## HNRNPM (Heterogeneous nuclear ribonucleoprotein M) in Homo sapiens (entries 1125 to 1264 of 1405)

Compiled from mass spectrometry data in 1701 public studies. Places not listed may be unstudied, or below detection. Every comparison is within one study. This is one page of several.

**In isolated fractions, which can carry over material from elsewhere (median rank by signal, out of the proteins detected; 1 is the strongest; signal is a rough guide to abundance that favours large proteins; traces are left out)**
Expi293F cells, extracellular vesicles [no. 510 of 2900 (1 study)]
HEK293F cells, cytoplasm [no. 720 of 5700 (1 study)]
PANC-1 cells, cell surface [no. 360 of 1400 (1 study)]
NLF cells, plasma membrane [no. 630 of 4300 (1 study)]
MIA PaCa-2 cells, culture medium [no. 490 of 2600 (2 studies, 400 to 580)]
HIPEC cells, extracellular vesicles [no. 460 of 2200 (1 study)]
apoptotic bodies, extracellular vesicles [no. 470 of 2200 (1 study)]
MDS-L cells, nucleus [no. 500 of 2400 (1 study)]
HNSCC cell lines, culture medium [no. 560 of 3000 (1 study)]
OE21 cells, culture medium [no. 360 of 1200 (1 study)]
U937 cells, culture medium [no. 480 of 2100 (1 study)]
virions (Human betaherpesvirus 5 with Homo sapiens) [no. 550 of 2800 (1 study)]
NBL-S cells, plasma membrane [no. 730 of 4800 (1 study)]
U2OS cells, mitochondria [no. 490 of 2100 (1 study)]
Caco-2 cells, culture medium [no. 490 of 2100 (2 studies, 400 to 570)]
SH-SY5Y cells, plasma membrane [no. 730 of 4600 (1 study)]
foreskin fibroblasts, cytoplasm [no. 840 of 5900 (1 study)]
MIA PaCa-2 cells, soluble fraction [no. 490 of 2000 (1 study)]
THP-1 cells, culture medium [no. 490 of 2000 (1 study)]
LNCaP cells, extracellular vesicles [no. 690 of 3800 (1 study)]
myotubes, culture medium [no. 560 of 2500 (1 study)]
HCT116 cells, extracellular vesicles [no. 480 of 1800 (1 study)]
16HBE14o- cells, microvesicles (Homo sapiens with Mycobacteroides abscessus) [no. 800 of 4500 (1 study)]
SK-N-BE(2)-C cells, plasma membrane [no. 840 of 4900 (1 study)]
myeloma plasma cells, cell surface [no. 540 of 2000 (1 study)]
SW480 cells, extracellular vesicles [no. 540 of 2000 (1 study)]
SK-N-AS cells, plasma membrane [no. 830 of 4400 (1 study)]
PANC-1 cells, culture medium [no. 680 of 2800 (1 study)]
AC16 cells, extracellular vesicles [no. 570 of 2000 (1 study)]
kidney tubulointerstitium, cellular fraction [no. 580 of 2000 (1 study)]
SHEP21N cells, membranes [no. 730 of 3200 (1 study)]
vascular smooth muscle cells, extracellular vesicles [no. 810 of 3900 (1 study)]
PC-3 cells, extracellular vesicles [no. 800 of 3600 (1 study)]
pancreatic cancer cell lines, cell surface [no. 800 of 3600 (1 study)]
HT-29 cells, extracellular vesicles [no. 650 of 2300 (1 study)]
PANC-1 cells, extracellular vesicles [no. 680 of 2500 (1 study)]
lung, soluble fraction [no. 650 of 2300 (1 study)]
LS1034 cells, culture medium [no. 1100 of 5700 (1 study)]
umbilical vein endothelial cells, mitochondria [no. 820 of 2900 (1 study)]
A549 cells, early endosomes (Homo sapiens with Influenza A virus) [no. 1300 of 7400 (1 study)]
K562 cells, mitochondria insoluble fraction [no. 790 of 2700 (1 study)]
MDA-MB-231 cells, cytosol [no. 1000 of 4200 (1 study)]
iPSC-derived astrocytes, extracellular vesicles [no. 1100 of 3600 (1 study)]
neuroblastoma xenograft, plasma membrane [no. 1200 of 4300 (1 study)]
A549 cells, late endosomes (Homo sapiens with Influenza A virus) [no. 1800 of 7200 (1 study)]

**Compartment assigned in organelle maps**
nucleus [U2OS cells, NCI-H1568 cells, NCI-H1975 cells, NCI-H2009 cells, NCI-H727 cells, Flp-In 293 cells, MRC-5 cells, fibroblasts, HEK293 cells, THP-1 cells, iNeurons, HCT116 cells]

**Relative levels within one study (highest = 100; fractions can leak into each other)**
embryoid bodies 100, induced pluripotent stem cells 86, foreskin fibroblasts 45
COG-LL-402h cells 100, COG-LL-319h cells 98, Kasumi-9 cells 90, KARPAS-45 cells 90, down to ALL-PO cells 24
KYSE-270 cells 100, SU.86.86 cells 54, TT cells 45, COR-L24 cells 42
embryonic stem cells 100, 2102Ep cells 75, foreskin fibroblasts 38
lateral ganglionic eminence 100, cerebral cortex 92, medial ganglionic eminence 74, cerebellar cortex 70, down to spinal cord 37
MKN cells 100, NUGC cells 71, HFE cells 48
induced pluripotent stem cells 100, iPSC-derived endothelial cells 30, HUVEC 25
fractions of trophectoderm stem cells: whole 100, nanovesicles 49, extracellular vesicles 2
Hep3B cells 100, PH5CH hepatocytes 84, Huh7 cells 84, HepG2 cells 83, down to PLC/PRF/5 cells 39
Hep3B cells 100, PH5CM-LTb1 cells 87, Huh7 cells 84, PH5CH cells 83, down to PLC/PRF/5 cells 39
PANC-1 cells 100, PANC-1 and stellate cell co-culture 78, pancreatic stellate cells 38
PANC-1 cells 100, PANC-1 and stellate cell co-culture 92, pancreatic stellate cells 26
fractions of HEK293T cells: microsomes 100, whole 39, SEC61b-positive ER membrane vesicles 38
fractions of aorta: heparin cation exchange peak 100, whole extract 48, anion exchange late peak 5
fractions of MDA-MB-231 cells: small extracellular vesicles 100, blebbisomes 65, motile vesicles 40, large extracellular vesicles 24

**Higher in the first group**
human bone marrow mesenchymal stem cells (hBMSCs) cultured on porous Ti-6Al-4V scaffolds for 24 h; TNT10 nanotube surface vs untreated titanium scaffold: 2.8x (n=3)
surgically resected breast tissue from patients with triple-negative breast cancer; triple-negative breast tumor vs matched adjacent non-tumor tissue: 2.5x (n=9)
colon tissue from colorectal cancer patients; colorectal cancer tumor vs adjacent normal tissue: 2x (n=45)
culture medium of human HaCaT keratinocytes; V8 protease (24 h) vs vehicle control: 1.6x (n=5)
immature hepatocytes (day 16 of differentiation) derived from human embryonic stem cells; HNF4A DNA-binding domain deletion vs wild type, at day 16: 1.8x (n=4)
human induced pluripotent stem cells 201B7 vs human dermal fibroblasts HDF1388 in culture; iPSC 201B7 vs parental dermal fibroblasts: 2.9x (n=3)
small extracellular vesicles from the supernatant of human iPSC-derived astrocytes; JC polyomavirus infection (day 14) vs mock infection: 3.6x (n=4)
small extracellular vesicles from the supernatant of human iPSC-derived astrocytes; JC polyomavirus infection (day 21) vs mock infection: 4.9x (n=4)
small extracellular vesicles from the supernatant of human iPSC-derived astrocytes; JC polyomavirus infection (day 28) vs mock infection: 5x (n=4)
small extracellular vesicles from the supernatant of human iPSC-derived astrocytes; TNFα and IL-1β stimulation (14 days) vs unstimulated: 3.9x (n=5)
human NGN3-inducible iPSC-derived neurons (NGN3m line) differentiated in culture; day 5 vs day 0 of doxycycline-induced NGN3 differentiation: 1.6x (n=3)
human Ff-I01 iPSCs differentiated into hepatocyte-like cells in 2D culture; day 7 of differentiation vs day 0 iPSCs: 1.6x (n=3)
formalin-fixed paraffin-embedded kidney transplant biopsies from patients; polyomavirus BK nephropathy vs stable graft function control: 3.4x (n=5, technical repeats)
formalin-fixed paraffin-embedded kidney explant tissue from humans; diabetic kidney disease vs non-diseased kidney: 1.6x (n=5)
left ventricular myocardium of human hearts; HFrEF without right ventricular dysfunction vs non-failing donor hearts: 2.2x (n=10)
left ventricular myocardium of human hearts; HFrEF with right ventricular dysfunction vs non-failing donor hearts: 2.3x (n=10)
liver tissue from patients with hepatocellular carcinoma; hepatocellular carcinoma tumor vs adjacent non-tumor tissue: 2x (n=124)
formalin-fixed paraffin-embedded liver tissue from patients with hepatocellular carcinoma; lymphocyte-rich hepatocellular carcinoma vs adjacent normal tissue: 1.7x (n=13)
formalin-fixed paraffin-embedded pancreas tissue from people; acinar cell carcinoma vs normal: 1.6x (n=9)
formalin-fixed paraffin-embedded pancreas tissue from people; pancreatoblastoma vs normal: 2.3x (n=9)
single human PC3 prostate cancer cells; cisplatin-induced drug-resistant cells vs parental: 3.7x (n=72)
right ventricular myocardium of human hearts; HFrEF without right ventricular dysfunction vs non-failing donor hearts: 1.9x (n=10)
right ventricular myocardium of human hearts; HFrEF with right ventricular dysfunction vs non-failing donor hearts: 2x (n=10)
FFPE salivary gland tissue from patients; salivary duct carcinoma vs non-tumoral tissue: 3.2x (n=3)
formalin-fixed paraffin-embedded soft tissue sarcoma tumours from patients; synovial sarcoma vs undifferentiated pleomorphic sarcoma: 1.9x (n=8)
culture supernatant of human U937 cells; TNF plus Smac mimetic plus IDN-6556 (3 h) vs untreated: 2.1x (n=4)
culture supernatant of human U937 cells; TNF plus Smac mimetic plus IDN-6556 (7 h) vs untreated: 2.2x (n=4)

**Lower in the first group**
human 22Rv1 prostate cancer cells; PeS-9 (4 µM, 48 h) vs DMSO vehicle: 1.5x (n=3)
chronically stimulated human primary CD8+ T cells expanded in culture; TWS119 (7 µmol/L) vs DMSO: 1.9x (n=3)
human cerebral organoids derived from stem cells; day 43 vs day 0 of differentiation: 1.3x (n=4)
human cerebral organoids derived from stem cells; day 70 vs day 0 of differentiation: 1.8x (n=4)
human cerebral organoids derived from stem cells; day 120 vs day 0 of differentiation: 1.9x (n=4)
10-week cortical organoids differentiated from human induced pluripotent stem cells vs human induced pluripotent stem cells (UCLiOO017-A-1 line); cortical organoids (BrainPhys medium) vs undifferentiated iPSCs: 2.8x (n=3)
extracellular matrix purified from cultured human dermal fibroblasts with inducible shRNA, treated with sorbitol; doxycycline-induced anti-PRSS35 shRNA vs anti-PRSS35 shRNA without doxycycline (DMSO): 2.1x (n=3)
human neocortex-derived neuroepithelial stem cell cultures; 120 days of differentiation vs undifferentiated stem cells: 1.5x (n=2)
urea-soluble insoluble fraction of human HEK293 cells transfected with huntingtin exon 1 constructs; Httex1 72Q-GFP vs GFP alone: 1.5x (n=3)
human HEK293T cells; MG132 vs DMSO in complete medium: 1.9x (n=4)
human HEK293T cells; MG132 vs DMSO in cysteine-free medium: 2.1x (n=4)
human HL-60 acute myeloid leukemia cells; venetoclax-azacitidine resistant subline vs parental: 1.7x (n=4)
human hTERT RPE-1 retinal pigment epithelial cells; ionizing radiation-induced senescence vs proliferating cells: 2.1x (n=4)
polysomes isolated from human Huh7 cells; poliovirus (3 h) vs mock: 3.3x (n=3)
polysomes isolated from human Huh7 cells; poliovirus (4 h) vs mock: 4.5x (n=3)
induced hepatocytes differentiated from human iPSCs in culture vs human induced pluripotent stem cells; induced hepatocytes vs iPSCs, both control: 1.9x (n=5)
human hiPSC-derived Ngn2-induced neurons vs human hiPSCs; Ngn2-induced neurons (18 days) vs hiPSCs: 2.1x (n=2)
H9 human embryonic stem cells differentiating into induced neurons by NGN2 induction; day 2 vs day 0 of neuronal differentiation: 1.4x (n=2)
H9 human embryonic stem cells differentiating into induced neurons by NGN2 induction; day 4 vs day 0 of neuronal differentiation: 1.4x (n=2)
H9 human embryonic stem cells differentiating into induced neurons by NGN2 induction; day 6 vs day 0 of neuronal differentiation: 1.4x (n=2)
H9 human embryonic stem cells differentiating into induced neurons by NGN2 induction; day 10 vs day 0 of neuronal differentiation: 1.3x (n=2)
H9 human embryonic stem cells differentiating into induced neurons by NGN2 induction; day 12 vs day 0 of neuronal differentiation: 1.4x (n=2)
human iPSC-derived NGN2-induced glial-free excitatory neurons (igNeurons) differentiated from iPSCs; 9 days of differentiation vs undifferentiated iPSCs: 2x (n=3)
human iPSC-derived NGN2-induced glial-free excitatory neurons (igNeurons) differentiated from iPSCs; day 40 neurons vs undifferentiated iPSCs: 5x (n=3)
human iPSC-derived cardiomyocytes; day 60 vs day 5 of maturation, wild type: 1.9x (n=3)
human iPSC-derived cardiomyocytes; day 60 vs day 5 of maturation, cTnC D65A mutant: 3.7x (n=3)
human iPSC-derived endothelial cells vs human induced pluripotent stem cells; iPSC-derived endothelial cells (day 21) vs undifferentiated iPSCs: 2.9x (n=3)
human induced pluripotent stem cells differentiated into keratinocytes in culture; day 17 of differentiation vs day 0: 1.6x (n=5)
human KOLF2.1J iPSCs differentiated into neurons in culture; day 21 of neuronal differentiation vs undifferentiated iPSCs: 1.5x (n=5)
human KOLF2.1J iPSCs differentiated into neurons in culture; day 28 of neuronal differentiation vs undifferentiated iPSCs: 1.8x (n=5)
human Ff-I01 iPSCs differentiated into hepatocyte-like cells in 2D culture; day 21 of differentiation vs day 0 iPSCs: 1.6x (n=3)
NP-40-soluble proteins of human K562 cells; heat shock (0 h recovery) vs mock shock: 1.8x (n=3)
NP-40-soluble proteins of human K562 cells; heat shock (1 h recovery) vs mock shock: 1.7x (n=3)
NP-40-soluble proteins of human K562 cells; heat shock (2 h recovery) vs mock shock: 1.6x (n=3)
NP-40-soluble proteins of human K562 cells; heat shock (3 h recovery) vs mock shock: 1.7x (n=3)
lysosomes isolated by Lyso-IP from human K562 CRISPRi cells (total lysosomal extract); MYLIP knockdown vs non-targeting control: 1.4x (n=3)
lysosomes isolated by Lyso-IP from human K562 CRISPRi cells (total lysosomal extract); ATP6V1E1 knockdown vs non-targeting control: 1.8x (n=3)
RIPA-insoluble protein fraction of human liver tissue; severe alcohol-related hepatitis vs healthy liver: 2.9x (n=11)
membrane proteins from human lung adenocarcinoma cell lines; CL1-5 cell line vs CL1-0 cell line: 2x (n=3)
airway cells laser-microdissected from human lung tissue sections; fibrotic uninvolved airways vs non-fibrotic control airways: 2.4x (n=6)
airway cells laser-microdissected from human lung tissue sections; fibrotic honeycomb airways vs non-fibrotic control airways: 2.8x (n=6)
monocyte-derived myeloid cells from healthy human blood donors vs monocytes from healthy human blood donors; M2 macrophages vs monocytes: 1.6x (n=3)
human MDA-MB-231 breast cancer cells; palbociclib (7 days) vs DMSO, in serum-containing medium: 1.8x (n=2)
human MDA-MB-231 breast cancer cells; palbociclib (7 days) vs DMSO, serum-free medium for the last 24 h: 1.5x (n=3)
human MDA-MB-435 cells; CPYPP (10 µM, 24 h) vs untreated: 1.5x (n=2)
pancreatic cells differentiated in vitro from human embryonic stem cell line HUES8; day 59 duct-like organoids vs day 13 pancreatic progenitors: 1.4x (n=3)
human ReNcell neural stem cells differentiated into neurons; day 8 vs day 0 of neuronal induction, 2D culture: 1.5x (n=2)
human ReNcell neural stem cells differentiated into neurons; day 18 vs day 0 of neuronal induction, 2D culture: 1.7x (n=2)
human RPE1 cells arrested in G1 with palbociclib; palbociclib 6 days vs 2 days: 1.3x (n=3)
human RPE1 cells arrested in G1 with palbociclib; palbociclib alone (enlarged) vs palbociclib plus Torin1 for 6 days: 1.3x (n=3)
DNA-cross-linked proteins purified (PxP) from human RPE1 cells; 6 h recovery vs no recovery after 1.75 mM formaldehyde, wild type: 7.8x (n=3)
DNA-cross-linked proteins purified (PxP) from human RPE1 cells; 6 h recovery vs no recovery after 1.75 mM formaldehyde, CSB knockout: 5.1x (n=3)